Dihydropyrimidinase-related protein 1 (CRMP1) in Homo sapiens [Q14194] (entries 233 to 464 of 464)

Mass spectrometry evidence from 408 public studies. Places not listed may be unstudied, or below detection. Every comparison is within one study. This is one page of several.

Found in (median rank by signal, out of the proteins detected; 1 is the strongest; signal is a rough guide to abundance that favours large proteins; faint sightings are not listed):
- right atrium	#3200 of 5300 (1 study)
- MRC-5 cells (Homo sapiens with Simian adenovirus Y25 with Severe acute respiratory syndrome coronavirus 2)	#3500 of 5900 (1 study)
- pleura	#3600 of 5500 (1 study)
- K029A cells	#3800 of 6300 (1 study)
- MCF-7 cells	#4200 of 7400 (1 study)
- left ventricle	#3500 of 5000 (1 study)
- ovarian tumor	#4200 of 7300 (1 study)
- left atrium	#3600 of 5300 (1 study)
- glioma stem cells	#4700 of 8500 (2 studies, 2600 to 6800)
- exocrine pancreas	#4200 of 6700 (1 study)
- PSN1 cells	#4900 of 8900 (1 study)
- Flp-In 293 cells	#4500 of 7700 (1 study)
- breast	#4800 of 7300 (1 study)
- 1321N1 cells	#6000 of 11000 (1 study)
- T-REx-293 cells	#6100 of 8900 (1 study)
- head and neck squamous cell carcinoma tumor	#6200 of 9200 (1 study)

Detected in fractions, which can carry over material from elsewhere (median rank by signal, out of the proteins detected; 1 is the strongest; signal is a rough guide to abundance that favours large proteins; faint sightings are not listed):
- Brodmann area 39 cortex, sarkosyl-insoluble fraction	#8 of 1200 (1 study)
- fetal cortex cerebroids, cellular CHAPS-soluble fraction	#19 of 2700 (1 study)
- frontal cortex, high-speed pellet	#17 of 1100 (1 study)
- fetal cortex cerebroids, soluble ECM fraction	#37 of 2800 (1 study)
- iPSC-derived cortical neurons, insoluble fraction	#53 of 3200 (1 study)
- cerebral cortex, synaptoneurosomes	#92 of 5400 (1 study)
- retina, extracellular vesicles	#47 of 1300 (1 study)
- retina, lysis buffer extract	#110 of 4400 (1 study)
- angular gyrus, Sarkosyl-soluble fraction	#100 of 4000 (1 study)
- angular gyrus, sarkosyl-insoluble fraction	#150 of 7500 (1 study)
- fetal cortex cerebroids, insoluble extracellular matrix fraction	#90 of 2500 (1 study)
- cerebral organoids, extracellular vesicles	#65 of 1300 (1 study)
- prefrontal cortex, extracellular vesicles	#53 of 820 (1 study)
- cingulate gyrus, sarkosyl-insoluble fraction	#62 of 1100 (1 study)
- caudate nucleus, extracellular vesicles	#68 of 840 (1 study)
- white matter, extracellular vesicles	#140 of 3500 (1 study)
- NCI-H2081 cells, culture medium	#93 of 1400 (1 study)
- hippocampus, lysis buffer extract	#160 of 4300 (1 study)
- retina, RIPA buffer extract	#180 of 4600 (1 study)
- hippocampus, extracellular vesicles	#82 of 870 (1 study)
- middle frontal gyrus, membranes	#120 of 1700 (1 study)
- frontal cortex, aggregate-depleted supernatant	#120 of 1500 (1 study)
- iPSC-derived motor neurons, synaptosomes	#180 of 3300 (1 study)
- brain, total lysate	#110 of 1100 (1 study)
- BLaER1 cells, chromatin	#240 of 4800 (1 study)
- iPSC-derived astrocytes, extracellular vesicles	#210 of 3600 (1 study)
- prefrontal cortex, large extracellular vesicles	#120 of 1100 (1 study)
- spinal microtissues, culture medium	#110 of 830 (1 study)
- spinal cord, synaptoneurosomes	#300 of 5500 (1 study)
- iPSC-derived astrocytes, extracellular vesicles (Homo sapiens with JC polyomavirus)	#260 of 3600 (1 study)
- hippocampus, RIPA buffer extract	#290 of 4200 (1 study)
- cerebral cortex, synaptosomes	#140 of 840 (1 study)
- cerebral cortex, insoluble fraction	#170 of 1200 (1 study)
- neuroblastoma xenograft, plasma membrane	#320 of 4300 (1 study)
- parietal cortex, extracellular matrix	#120 of 590 (1 study)
- frontal cortex, extracellular matrix	#150 of 900 (1 study)
- frontal cortex, sarkosyl-insoluble fraction	#190 of 1400 (2 studies, 100 to 290)
- HCC4018 cells, culture medium	#230 of 1500 (1 study)
- brain, sarkosyl-insoluble fraction	#310 of 2500 (1 study)
- subventricular zone, extracellular matrix	#160 of 700 (1 study)
- brain, extracellular matrix	#220 of 1200 (1 study)
- tumoroids, culture medium	#180 of 760 (1 study)
- neuroblastoma tumoroids, culture medium	#240 of 1200 (1 study)
- SH-SY5Y cells, mitochondria	#450 of 3000 (1 study)
- cerebral cortex, sarkosyl-insoluble fraction	#360 of 1800 (1 study)
- cerebral cortex, microvessels	#660 of 6100 (1 study)
- iPSC-derived astrocytes, culture medium	#500 of 3100 (1 study)
- brain microvessels, microvessels	#370 of 1600 (1 study)
- NB-EBC1 cells, plasma membrane	#660 of 5000 (1 study)
- NBL-S cells, plasma membrane	#710 of 4800 (1 study)
- naive pluripotent stem cells, chromatin	#780 of 5600 (1 study)
- HBEC34-KT cells, culture medium	#410 of 1400 (1 study)
- brain white matter, myelin	#790 of 4600 (1 study)
- substantia nigra, neuromelanin granules	#510 of 1800 (1 study)
- NGP cells, plasma membrane	#1000 of 5500 (1 study)
- Man-13 embryonic stem cells, culture medium	#650 of 2300 (1 study)
- kidney organoids, cellular fraction	#920 of 4100 (1 study)
- IMR-5 cells, plasma membrane	#1100 of 4500 (1 study)

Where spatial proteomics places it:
- nucleus (UniProt gives cytoplasm and cytoskeleton)	Flp-In 293 cells, U2OS cells
- cytosol	HEK293 cells, iNeurons, iPSC-CMs

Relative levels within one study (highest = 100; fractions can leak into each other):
- bone cancer cell lines 100, central nervous system cancer cell lines 54, autonomic ganglia cancer cell lines 43, soft tissue cancer cell lines 42, down to upper aerodigestive tract cancer cell lines 13
- cortical neurons 100, neural progenitor cells 18, induced pluripotent stem cells 5
- embryoid bodies 100, induced pluripotent stem cells 66, foreskin fibroblasts 6
- induced pluripotent stem cells 100, HT-29 cells 8, RKO cells 4
- embryonic stem cells 100, embryoid bodies 92, foreskin fibroblasts 49
- embryonic stem cells 100, embryoid bodies 74, foreskin fibroblasts 31
- RPMI-7951 cells 100, G-361 cells 26, A375 cells 25, SH-4 cells 24, down to SK-MEL-1 cells 15
- COG-LL-355h cells 100, REH cells 79, COG-LL-319h cells 78, RCH-ACV cells 67, down to DND-41 cells 4
- COR-L24 cells 100, TT cells 81, KYSE-270 cells 12, SU.86.86 cells 1
- embryonic stem cells 100, 2102Ep cells 43
- subplate 100, spinal cord 69, cerebellar white matter 67, cerebellar cortex 56, down to medial ganglionic eminence 31
- U2OS cells 100, RPE1 cells 39, HEK293T cells 9, HCT116 cells 5
- LPS141 cells 100
- U2OS cells 100, GAMG cells 1, LNCaP cells 1, HEK293 cells 1, down to A549 cells 1
- gastric tumor stroma 100, gastric tumor tissue immune cells 22
- fractions of neural stem cells: cytosol 100, whole 91, nucleus 26

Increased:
- TYW2 knockout vs wild type, in human A375 melanoma cells: 1.9x (n=6)
- doxycycline-induced EWSR1-FLI1 knockdown vs untreated, in human A673 Ewing sarcoma cells with doxycycline-inducible EWSR1-FLI1 shRNA: 2.1x (n=3)
- development group (neonates and infants) vs children and adults, in brain microvessels isolated from post-mortem human cortex: 1.9x (n=10)
- day 43 vs day 0 of differentiation, in human cerebral organoids derived from stem cells: 2.3x (n=4)
- day 70 vs day 0 of differentiation, in human cerebral organoids derived from stem cells: 4.6x (n=4)
- day 120 vs day 0 of differentiation, in human cerebral organoids derived from stem cells: 4.7x (n=4)
- neurons vs neural progenitor cells, in cortical neurons differentiated from human induced pluripotent stem cells vs neural progenitor cells differentiated from human induced pluripotent stem cells: 4.7x (n=6)
- cortical organoids (IDMA medium) vs undifferentiated iPSCs, in 10-week cortical organoids differentiated from human induced pluripotent stem cells vs human induced pluripotent stem cells (UCLiOO017-A-1 line): 22x (n=3)
- cortical organoids (BrainPhys medium) vs undifferentiated iPSCs, in 10-week cortical organoids differentiated from human induced pluripotent stem cells vs human induced pluripotent stem cells (UCLiOO017-A-1 line): 13x (n=3)
- 14 days of differentiation (PBS) vs undifferentiated, in human neural stem cells differentiated in culture for 14 days vs human neural stem cells in culture: 3.4x (n=3)
- 90 days of differentiation vs undifferentiated stem cells, in human neocortex-derived neuroepithelial stem cell cultures: 1.6x (n=3)
- 120 days of differentiation vs undifferentiated stem cells, in human neocortex-derived neuroepithelial stem cell cultures: 1.8x (n=2)
- embryoid bodies vs iPSCs, in embryoid bodies differentiated from human hi12 iPSCs vs human hi12 induced pluripotent stem cells: 1.4x (n=3)
- doxycycline-induced EWSR1-FLI1 knockdown vs untreated, in human EW-1 Ewing sarcoma cells with doxycycline-inducible EWSR1-FLI1 shRNA: 2.5x (n=3)
- doxycycline-induced EWSR1-ERG knockdown vs untreated, in human EW-3 Ewing sarcoma cells with doxycycline-inducible EWSR1-ERG shRNA: 1.9x (n=3)
- KRAS G12D vs wild-type KRAS expression, in human HEK293 Flp-In T-REx cells with tetracycline-induced KRAS-APEX2 fusion: 1.7x (n=3)
- CC-885 (1 µM, 24 h) vs DMSO, in human HEK293 cells: 1.3x (n=3)
- MFN2 knockout vs wild type, in human HEK293 cells: 1.6x (n=5)
- doxycycline-induced SPG7 E409Q vs uninduced (DMSO), in human HEK cells with inducible His-tagged SPG7: 1.7x (n=5)
- HNF4A DNA-binding domain deletion vs wild type, at day 9, in hepatic progenitor cells (day 9 of differentiation) derived from human embryonic stem cells: 7.8x (n=4)
- HNF4A SUMO consensus motif mutant (K365R, D367A) vs wild type, at day 9, in hepatic progenitor cells (day 9 of differentiation) derived from human embryonic stem cells: 2.3x (n=4)
- HNF4A DNA-binding domain deletion vs wild type, at day 16, in immature hepatocytes (day 16 of differentiation) derived from human embryonic stem cells: 47x (n=4)
- serum starvation (0.01% FBS, 1 day) vs complete medium, in proliferative early-passage human IMR90 lung fibroblasts: 2.2x (n=3)
- Ngn2-induced neurons (18 days) vs hiPSCs, in human hiPSC-derived Ngn2-induced neurons vs human hiPSCs: 20x (n=2)
- differentiation time point 10 vs time point 1, in human iPSC-derived NGN2-induced glutamatergic neurons: 5.2x (n=2)
- day 4 vs day 0 of neuronal differentiation, in H9 human embryonic stem cells differentiating into induced neurons by NGN2 induction: 2x (n=2)
- day 6 vs day 0 of neuronal differentiation, in H9 human embryonic stem cells differentiating into induced neurons by NGN2 induction: 3.3x (n=2)
- day 8 vs day 0 of neuronal differentiation, in H9 human embryonic stem cells differentiating into induced neurons by NGN2 induction: 4.9x (n=2)
- day 10 vs day 0 of neuronal differentiation, in H9 human embryonic stem cells differentiating into induced neurons by NGN2 induction: 6.9x (n=2)
- day 12 vs day 0 of neuronal differentiation, in H9 human embryonic stem cells differentiating into induced neurons by NGN2 induction: 7.7x (n=2)
- 9 days of differentiation vs undifferentiated iPSCs, in human iPSC-derived NGN2-induced glial-free excitatory neurons (igNeurons) differentiated from iPSCs: 15x (n=3)
- day 15 vs day 9 of differentiation, in human iPSC-derived NGN2-induced glial-free excitatory neurons (igNeurons) differentiated from iPSCs: 1.6x (n=3)
- day 40 neurons vs undifferentiated iPSCs, in human iPSC-derived NGN2-induced glial-free excitatory neurons (igNeurons) differentiated from iPSCs: 26x (n=3)
- day 7 of neuronal induction vs undifferentiated iPSCs, in human iPSC-derived cells carrying doxycycline-inducible NGN2, cultured feeder-free: 9x (n=3)
- day 14 of neuronal induction vs undifferentiated iPSCs, in human iPSC-derived cells carrying doxycycline-inducible NGN2, cultured feeder-free: 10x (n=3)
- iPSC 201B7 vs parental dermal fibroblasts, in human induced pluripotent stem cells 201B7 vs human dermal fibroblasts HDF1388 in culture: quantified only in iPSC (n=3)
- day 60 vs day 5 of maturation, wild type, in human iPSC-derived cardiomyocytes: 1.7x (n=3)
- day 60 vs day 5 of maturation, cTnC D65A mutant, in human iPSC-derived cardiomyocytes: 7.3x (n=3)
- day 3 of neuronal differentiation vs undifferentiated iPSCs, in human KOLF2.1J iPSCs differentiated into neurons in culture: 2.8x (n=5)
- day 7 of neuronal differentiation vs undifferentiated iPSCs, in human KOLF2.1J iPSCs differentiated into neurons in culture: 8.3x (n=5)
- day 10 of neuronal differentiation vs undifferentiated iPSCs, in human KOLF2.1J iPSCs differentiated into neurons in culture: 14x (n=5)
- day 14 of neuronal differentiation vs undifferentiated iPSCs, in human KOLF2.1J iPSCs differentiated into neurons in culture: 18x (n=5); this study has 2 more such comparisons
- day 3 vs day 0 of doxycycline-induced NGN3 differentiation, in human NGN3-inducible iPSC-derived neurons (NGN3m line) differentiated in culture: 3.5x (n=3)
- day 5 vs day 0 of doxycycline-induced NGN3 differentiation, in human NGN3-inducible iPSC-derived neurons (NGN3m line) differentiated in culture: 5.5x (n=3)
- day 5 vs day 3 of doxycycline-induced NGN3 differentiation, in human NGN3-inducible iPSC-derived neurons (NGN3m line) differentiated in culture: 1.5x (n=3)
- day 4 of differentiation vs day 0 iPSCs, in human Ff-I01 iPSCs differentiated into hepatocyte-like cells in 2D culture: 1.4x (n=2)
- diabetic kidney disease vs non-diseased kidney, in formalin-fixed paraffin-embedded kidney explant tissue from humans: 1.5x (n=5)
- day 34 vs day 22 of differentiation, in kidney organoids differentiated from human induced pluripotent stem cells: 2.1x (n=3)
- TGF-β for 48 h (samples labelled tgfb_2ug) vs untreated, in primary human kidney proximal tubular epithelial cells (hTECs) expanded in culture: 1.4x (n=3)
- differentiation day 4 (96 h) vs proliferating myoblasts (day -1), in immortalized human KM155C25 skeletal muscle satellite cells: 1.4x (n=3)
- day 15 of differentiation vs day 0, wild type, in human LUHMES cells differentiated towards neurons in culture: 16x (n=3)
- large cell neuroendocrine carcinoma vs adenocarcinoma, in early-stage non-small cell lung cancer tumours: 1.8x (n=10)
- doxycycline-induced EWSR1-FLI1 knockdown vs untreated, in human MHH-ES-1 Ewing sarcoma cells with doxycycline-inducible EWSR1-FLI1 shRNA: 2.1x (n=3)
- differentiation time point 10 vs time point 1, in human iPSC-derived patterned motor neurons: 7.2x (n=2)
- differentiation medium vs proliferation medium, in immortalized human skeletal muscle cells (7304.1 line) in differentiation medium vs immortalized human skeletal muscle cells (7304.1 line) in proliferation medium: quantified only in differentiated control (n=3)
- neural progenitor cells vs pluripotent stem cells, in neural progenitor cells differentiated from human induced pluripotent stem cells vs human induced pluripotent stem cells: 3.5x (n=6)
- 3D neurosphere culture vs 2D monolayer culture, in iPSC-derived neural stem cells from human donors: 1.9x (n=5)
- day 21 neural stem cells vs day 0 iPSCs, in 3D neural stem cell spheroids derived from human SBAD2 iPSCs by neural induction vs human SBAD2 induced pluripotent stem cells: 4.3x (n=5)
- doxycycline-induced EWSR1-FLI1 knockdown vs untreated, in human POE Ewing sarcoma cells with doxycycline-inducible EWSR1-FLI1 shRNA: 1.8x (n=3)
- signet ring carcinoma cells vs non-cancerous epithelial cells, in laser-microdissected cells from formalin-fixed prostate tissue of a patient with signet ring cell carcinoma: quantified only in signet ring cells (n=3)
- doxycycline-induced EWSR1-FLI1 knockdown vs untreated, in human RD-ES Ewing sarcoma cells with doxycycline-inducible EWSR1-FLI1 shRNA: 1.6x (n=3)
- day 3 vs day 0 of neuronal induction, 2D culture, in human ReNcell neural stem cells differentiated into neurons: 2.4x (n=2)
- day 8 vs day 0 of neuronal induction, 2D culture, in human ReNcell neural stem cells differentiated into neurons: 4x (n=2)
- day 18 vs day 0 of neuronal induction, 2D culture, in human ReNcell neural stem cells differentiated into neurons: 5.7x (n=2)
- day 3 vs day 0 of neuronal induction, 3D culture, in human ReNcell neural stem cells differentiated into neurons: 2x (n=2); this study has 2 more such comparisons
- differentiated vs undifferentiated, wild type, in human SH-SY5Y neuroblastoma cells: 5.8x (n=3)
- FT671 vs DMSO, undifferentiated, in human SH-SY5Y neuroblastoma cells: 2.6x (n=3)
- doxycycline-induced EWSR1-FLI1 knockdown vs untreated, in human SK-ES-1 Ewing sarcoma cells with doxycycline-inducible EWSR1-FLI1 shRNA: 1.8x (n=3)
- synovial sarcoma vs undifferentiated pleomorphic sarcoma, in formalin-fixed paraffin-embedded soft tissue sarcoma tumours from patients: 1.8x (n=8)
- 4 days vs 0 min of differentiation, in human pluripotent stem cells differentiating into cerebral organoids: 1.4x (n=4)
- 8 days vs 0 min of differentiation, in human pluripotent stem cells differentiating into cerebral organoids: 1.7x (n=4)
- day 90 vs day 60, in intact dorsal forebrain-enriched telencephalic organoids grown from human H9 embryonic stem cells: 1.4x (n=3)
- early-onset Alzheimer's disease vs age-matched cognitively unimpaired younger controls, in post-mortem middle temporal lobe grey matter from human donors: 1.6x (n=11)

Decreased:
- HIV-1 and SARS-CoV-2 co-infection vs mock, in primary human brain astrocytes cultured from healthy cortical tissue: 1.4x (n=3)
- schizophrenia patient-derived vs healthy control-derived, in cerebral organoids (35-40 days in vitro) differentiated from human induced pluripotent stem cells: 1.7x (n=8)
- embryoid body differentiation vs undifferentiated stem cells, in embryoid bodies differentiated from human HS980 embryonic stem cells vs human HS980 embryonic stem cells: 1.3x (n=3)
- cerebral amyloid angiopathy vs non-demented controls (Braak 0-3), in frontal cortex tissue homogenates from human donors: 1.5x (n=5)
- FLAG-UPF3A overexpression vs wild type, in human HEK293 cells: 1.7x (n=4)
- MFN1-FLAG re-expression vs MFN1 knockout, in human HEK293 cells: 1.9x (n=5)
- MFN2-FLAG re-expression vs MFN2 knockout, in human HEK293 cells: 2.4x (n=5)
- miR-34a vs negative control siRNA, in human HEK293T cells: 1.4x (n=5)
- abasic-modified miR-34a vs negative control siRNA, in human HEK293T cells: 1.4x (n=5)
- replicative senescent vs proliferative, both ATP-supplemented, in NP-40-insoluble fraction of human IMR90 lung fibroblasts: 4.1x (n=4)
- replicative senescent vs proliferative, in NP-40-soluble fraction of human IMR90 lung fibroblasts: 3.1x (n=4)
- replicative senescent vs proliferative, both ATP-supplemented, in NP-40-soluble fraction of human IMR90 lung fibroblasts: 3.1x (n=4)
- replicative senescent vs proliferative, in total lysate of human IMR90 lung fibroblasts: 2.8x (n=4)
- Inflachromene (5 days) vs untreated, in proliferative early-passage human IMR90 lung fibroblasts: 1.7x (n=3)
- replicative senescent vs proliferative cells, in human IMR90 lung fibroblasts: 1.6x (n=4)
- replicative senescence vs proliferative cells, in human IMR90 lung fibroblasts: 3.1x (n=4)
- replicative senescence vs proliferative, in human IMR90 lung fibroblasts: 3.1x (n=4)
- replicative senescence vs proliferative, both treated with 8 uM Bortezomib for 4 h, in human IMR90 lung fibroblasts: 3x (n=4)
- induced hepatocytes vs iPSCs, both control, in induced hepatocytes differentiated from human iPSCs in culture vs human induced pluripotent stem cells: 3.6x (n=5)
- day 17 of differentiation vs day 0, in human induced pluripotent stem cells differentiated into keratinocytes in culture: 12x (n=5)
- day 7 of differentiation vs day 0 iPSCs, in human Ff-I01 iPSCs differentiated into hepatocyte-like cells in 2D culture: 1.3x (n=3)
- day 9 of differentiation vs day 0 iPSCs, in human Ff-I01 iPSCs differentiated into hepatocyte-like cells in 2D culture: 1.7x (n=3)
- day 11 of differentiation vs day 0 iPSCs, in human Ff-I01 iPSCs differentiated into hepatocyte-like cells in 2D culture: 3.3x (n=3)
- day 13 of differentiation vs day 0 iPSCs, in human Ff-I01 iPSCs differentiated into hepatocyte-like cells in 2D culture: 6.5x (n=3); this study has 2 more such comparisons
- HPV8-E7 wild type vs empty vector, in culture supernatant of human N/TERT keratinocytes grown on fibronectin: 1.7x (n=6)
- day 59 duct-like organoids vs day 13 pancreatic progenitors, in pancreatic cells differentiated in vitro from human embryonic stem cell line HUES8: 6.1x (n=3)
- heterozygous USP7 knockout vs wild type, undifferentiated, in human SH-SY5Y neuroblastoma cells: 2.5x (n=3)
- heterozygous USP7 knockout vs wild type, differentiated, in human SH-SY5Y neuroblastoma cells: 1.7x (n=3)
- differentiation for 10 days vs undifferentiated, wild type, in human SH-SY5Y neuroblastoma cells: 2.6x (n=3)
- 32 °C vs 37 °C in non-silencing control cells, in human U-2 OS osteosarcoma cells: 1.6x (n=4)
- TBXT-inhibiting DARPin D4 vs control DARPin E3_5, both with non-targeting sgRNA, in human UM-Chor1 chordoma cells expressing Cas9: 2.1x (n=3)

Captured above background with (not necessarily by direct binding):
- HA-miniTurboID-DPP9 pull-down vs DPP9 knockout cells without bait, in streptavidin pull-downs of biotinylated proteins from human HEK293 DPP9 knockout Flp-In T-REx cells: quantified only in mTB-DPP9 bait (n=3)
- HA-miniTurboID-DPP9 S730A pull-down vs cells without bait, both with thapsigargin, in streptavidin pull-downs of biotinylated proteins from human HEK293 DPP9 knockout Flp-In T-REx cells: 16x (n=2)
- wild-type ZFP36L1-APEX2 pull-down vs GFP-APEX2 control, in streptavidin pull-downs of APEX2-labelled proteins from human HEK293T cells expressing APEX2 fusion constructs: 2.7x (n=3)
- CP110 pull-down vs no-antibody control, in centrosome-bait immunoprecipitates from iPSC-derived human neurons (day 40): 5.1x (n=4)
- MCL1 pull-down vs control IgG, in control siRNA cells, in immunoprecipitates from human U2OS cells: quantified only in MCL1 IP, control siRNA (n=3)

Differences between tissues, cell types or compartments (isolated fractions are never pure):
- embryonal carcinoma cells vs foreskin fibroblasts, in Homo sapiens: quantified only in EC cells (n=3)
- isolated cerebral vessels vs bulk cortical tissue, in cortical brain tissue of healthy adult humans: 19x lower (n=4)
- DCX-YFP high vs DCX-YFP negative cells, time point 1, in FACS-sorted cells from human cerebral organoids carrying a DCX-YFP reporter: 6.8x higher (n=3)
- DCX-YFP positive vs negative cells, time point 2, in FACS-sorted cells from human cerebral organoids carrying a DCX-YFP reporter: 7.1x higher (n=3)
- DCX-YFP positive vs negative cells, time point 3, in FACS-sorted cells from human cerebral organoids carrying a DCX-YFP reporter: 5.5x higher (n=3)
- cortical plate vs ventricular zone, in microdissected layers of human developing neocortex: 5.1x higher (n=4, technical repeats)
- embryonic stem cells vs foreskin fibroblasts, in Homo sapiens: quantified only in hESCs (n=3)
- fibroblasts vs iPSCs, in Homo sapiens: 10x lower (n=3)
- foreskin fibroblasts vs H9 embryonic stem cells, in Homo sapiens: 2x lower (n=3)
- foreskin fibroblasts vs HS980 embryonic stem cells, in Homo sapiens: 3.1x lower (n=3)
- tumor cell regions vs cancer-associated fibroblast regions, in Homo sapiens: quantified only in CAFs (n=3)
- yellow vs red HAVOC partition, in FFPE IDH-wild-type glioblastoma tissue sections: 1.6x higher (n=3)
- HT-29 cells vs iPSCs, in Homo sapiens: 12x lower (n=3)
- hiPS cells vs HEK293 cells, both carrying inducible KRAB-dCas9, in Homo sapiens: 98x higher (n=3)
- neurites vs somata, wild-type ZNF804A, in Homo sapiens iPSC-derived cortical neurons: 1.7x higher (n=5)
- nucleus vs whole cell input, in human neural stem cells: 3.1x lower (n=4)
- nucleus vs cytosol, in human neural stem cells: 3.8x lower (n=4)
- hSYN1::dTomato+ neurons vs SOX2::EGFP+ progenitors at day 40, in Homo sapiens: 2.4x higher (n=3)
- hSYN1::dTomato+ neurons vs SOX2::EGFP+ progenitors at day 60, in Homo sapiens: 2x higher (n=3)
- hSYN1::dTomato+ neurons vs SOX2::EGFP+ progenitors at day 90, in Homo sapiens: 1.8x higher (n=3)
- hSYN1::dTomato+ neurons vs SOX2::EGFP+ progenitors at day 120, in Homo sapiens: 1.9x higher (n=3)
- islets vs exocrine tissue, non-pregnant, in Homo sapiens: 17x higher (n=6)
- large EVs vs small EVs, both from non-demented controls, in Homo sapiens prefrontal cortex: 16x higher (n=3, technical repeats)
- RKO cells vs iPSCs, in Homo sapiens: 23x lower (n=3)
- RS4;11 B-ALL cells vs EBV B lymphoblastoid cells, in Homo sapiens cell surface: quantified only in RS4;11 (n=3)
- tumor cell compartment vs stroma compartment, primary tumor, in Homo sapiens: 4.9x higher (n=12)

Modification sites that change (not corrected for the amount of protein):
- S518 phosphorylation (Q14194): 8 days vs 0 min of differentiation, in human pluripotent stem cells differentiating into cerebral organoids: 1.4x higher (n=4)
- S8 phosphorylation (Q14194): 10% serum (10 min) vs untreated, in human cardiac myocytes (HCM) in culture: 5.4x higher (n=4)
- S8 phosphorylation (Q14194): glucagon vs vehicle, in human hepatocellular carcinoma cells, phosphopeptide-enriched: 14x higher (n=4)
- T509 phosphorylation (Q14194): 8 days vs 0 min of differentiation, in human pluripotent stem cells differentiating into cerebral organoids: 3.8x higher (n=4)
- T514 phosphorylation (Q14194): 8 days vs 0 min of differentiation, in human pluripotent stem cells differentiating into cerebral organoids: 1.5x higher (n=4)